**Felis catus ITIH4 (Inter-alpha-trypsin inhibitor heavy chain 4) [A0ABI7XZM6]**

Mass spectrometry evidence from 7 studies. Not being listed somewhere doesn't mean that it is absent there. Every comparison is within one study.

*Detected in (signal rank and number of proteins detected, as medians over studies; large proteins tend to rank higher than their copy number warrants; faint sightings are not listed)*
• blood serum [no. 10 of 860 (2 studies, 7 to 12)]
• renal medulla [no. 33 of 2400 (1 study)]
• renal cortex [no. 89 of 2600 (1 study)]
• connective tissue [no. 76 of 1800 (1 study)]
• blood [no. 32 of 55 (1 study)]
• urine [no. 70 of 200 (1 study)]
• adipose tissue [no. 140 of 350 (1 study)]
• skeletal muscle [no. 960 of 2100 (1 study)]

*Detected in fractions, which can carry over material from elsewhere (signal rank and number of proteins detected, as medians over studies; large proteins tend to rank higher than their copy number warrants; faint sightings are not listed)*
• kidney, amyloid fibril extract [no. 6 of 390 (1 study)]